**BT_1560, Probable nicotinate-nucleotide pyrophosphorylase [carboxylating], Bacteroides thetaiotaomicron**

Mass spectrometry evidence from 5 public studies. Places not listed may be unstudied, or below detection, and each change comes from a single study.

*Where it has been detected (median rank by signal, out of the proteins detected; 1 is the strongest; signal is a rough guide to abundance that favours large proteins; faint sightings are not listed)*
cultured cells [rank 430 of 1900 (4 studies, 420 to 510)]
cultured cells (Bacteroides thetaiotaomicron with Agathobacter rectalis) [rank 460 of 2000 (1 study)]

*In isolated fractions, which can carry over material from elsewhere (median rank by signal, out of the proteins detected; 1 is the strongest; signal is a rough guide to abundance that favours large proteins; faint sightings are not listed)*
cultured cells, membranes [rank 710 of 3200 (1 study)]